# RGP1 (RAB6A-GEF complex partner protein 2), Homo sapiens [Q92546]

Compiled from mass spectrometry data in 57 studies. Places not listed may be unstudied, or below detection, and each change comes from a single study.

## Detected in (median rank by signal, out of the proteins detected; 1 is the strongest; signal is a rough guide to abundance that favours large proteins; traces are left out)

• T-REx-293 cells: rank 2100 of 8900 (1 study)
• IMR-90 cells: rank 3100 of 7500 (1 study)
• D283 Med cells: rank 3800 of 9600 (1 study)
• iPSC-derived endothelial cells: rank 3700 of 6700 (1 study)
• iPSC-derived macrophages: rank 4800 of 9100 (1 study)
• MM.1S cells: rank 4700 of 8300 (1 study)
• EGI-1 cells: rank 3900 of 5800 (1 study)
• HEK293 cells: rank 4900 of 8700 (3 studies, 4600 to 6200)
• iPSC-derived microglia: rank 4400 of 6500 (1 study)
• fibroblasts (Homo sapiens with Human betaherpesvirus 5): rank 4600 of 6900 (1 study)
• trophectoderm-like cells: rank 5200 of 8600 (1 study)
• jejunal enteroids: rank 4600 of 6700 (1 study)
• SH-SY5Y cells: rank 5400 of 8900 (2 studies, 5100 to 5600)
• iPSC-derived dopaminergic neurons: rank 5300 of 8800 (1 study)
• Huh7 cells: rank 6000 of 11000 (1 study)
• induced pluripotent stem cells: rank 5100 of 7800 (3 studies, 4900 to 6500)
• HMy2.C1R cells: rank 5100 of 7700 (1 study)
• Jurkat cells: rank 5100 of 7700 (1 study)
• U2OS cells: rank 5400 of 8700 (3 studies, 5400 to 6100)
• skin organoid epidermis: rank 4900 of 7100 (1 study)
• HepG2 cells: rank 5300 of 8200 (1 study)
• A2780 cells: rank 5100 of 7300 (1 study)
• MDA-MB-468 cells: rank 6200 of 11000 (1 study)
• mesenchymal stem cells: rank 5200 of 7500 (1 study)
• Flp-In T-REx 293 cells: rank 5400 of 8300 (1 study)
• lentoid bodies: rank 5600 of 8700 (1 study)
• kidney tubular epithelial cells: rank 5800 of 9200 (1 study)
• LP-1 cells: rank 5600 of 8100 (1 study)
• HEK293T cells: rank 5900 of 9000 (2 studies, 5100 to 6700)
• SK-MEL-28 cells: rank 6400 of 11000 (1 study)
• HCT116 cells: rank 6500 of 11000 (1 study)
• MCF7 cells: rank 6000 of 8900 (1 study)
• blood outgrowth endothelial cells: rank 5800 of 8300 (1 study)
• HUVEC: rank 5900 of 8500 (1 study)
• lymphoma cell lines: rank 6100 of 9100 (1 study)
• iPSC-derived cardiomyocytes: rank 6900 of 11000 (1 study)
• Merkel cell carcinoma xenograft tumor (Homo sapiens with Mus musculus): rank 7000 of 11000 (1 study)
• 1321N1 cells: rank 7200 of 11000 (1 study)

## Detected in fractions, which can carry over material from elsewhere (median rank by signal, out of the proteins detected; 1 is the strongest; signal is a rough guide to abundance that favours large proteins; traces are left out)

• A549 cells, early endosomes (Homo sapiens with Influenza A virus): rank 1600 of 7400 (1 study)

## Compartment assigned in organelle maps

• cytosol: U2OS cells, HEK293 cells, SGBS adipocytes
• cytosol, including cytoskeleton: HCC827 cells, NCI-H322 cells

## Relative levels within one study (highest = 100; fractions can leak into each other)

• HCC1954 cells 100, BT-549 cells 79, HCC70 cells 73, HCC1937 cells 70, down to LCC2 cells 52

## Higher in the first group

• 5 µM FRB56 vs untreated [patient-derived GNS166 glioma stem cells cultured as adherent neural stem cell cultures]: 1.6-fold (n=4)
• chronic heat stress 39 °C for 4 days vs 37 °C, Hsp90β knockout [human HEK293T cells]: 1.8-fold (n=3)
• induced hepatocytes vs iPSCs, both control [induced hepatocytes differentiated from human iPSCs in culture vs human induced pluripotent stem cells]: 1.8-fold (n=5)
• day 2 vs day 0 of neuronal differentiation [H9 human embryonic stem cells differentiating into induced neurons by NGN2 induction]: 1.4-fold (n=2)
• day 8 vs day 0 of neuronal differentiation [H9 human embryonic stem cells differentiating into induced neurons by NGN2 induction]: 1.4-fold (n=2)
• day 10 vs day 0 of neuronal differentiation [H9 human embryonic stem cells differentiating into induced neurons by NGN2 induction]: 1.4-fold (n=2)
• day 17 of differentiation vs day 0 [human induced pluripotent stem cells differentiated into keratinocytes in culture]: 1.6-fold (n=5)
• day 3 of neuronal differentiation vs undifferentiated iPSCs [human KOLF2.1J iPSCs differentiated into neurons in culture]: 1.5-fold (n=5)
• 10 nM R1881 vs ethanol vehicle [human LNCaP cells grown in charcoal-stripped serum medium]: 1.6-fold (n=3)

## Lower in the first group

• gemcitabine (20 nM, 24 h) vs untreated [human A375 melanoma cells]: 1.5-fold (n=3)
• vemurafenib (24 h) vs untreated [human A375 melanoma cells]: 1.5-fold (n=3)
• hypoxia (1% O2, 1 week) vs normoxia (21% O2) [human HEK293 wild-type cells]: 2-fold (n=3)
• DMAG-17 (3 days) vs untreated [proliferative early-passage human IMR90 lung fibroblasts]: 2.1-fold (n=3)
• iPSC 201B7 vs parental dermal fibroblasts [human induced pluripotent stem cells 201B7 vs human dermal fibroblasts HDF1388 in culture]: 2.3-fold (n=3)
• temozolomide for 6 days vs untreated [human U251 glioblastoma cells under continuous temozolomide treatment]: 2.6-fold (n=5)
• temozolomide for 10 days vs untreated [human U251 glioblastoma cells under continuous temozolomide treatment]: 1.5-fold (n=5)

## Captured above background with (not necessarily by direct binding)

• PRICKLE2 miniTurboID vs miniTurboID alone [streptavidin pull-downs of biotinylated proteins from human HEK293 T-REx cells expressing miniTurboID-V5]: 3.3-fold (n=5)
• PRICKLE3 miniTurboID vs miniTurboID alone [streptavidin pull-downs of biotinylated proteins from human HEK293 T-REx cells expressing miniTurboID-V5]: 3.2-fold (n=5)

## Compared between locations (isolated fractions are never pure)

• late vs early endosomes, infected without amphotericin B [Homo sapiens A549 cells]: 4.4-fold lower (n=3)

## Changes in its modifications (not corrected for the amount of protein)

• S179 phosphorylation (Q92546): 30 min anti-IgM stimulation vs unstimulated, both with DMSO solvent [human BL-2 Burkitt lymphoma cells]: 1.4-fold higher (n=2)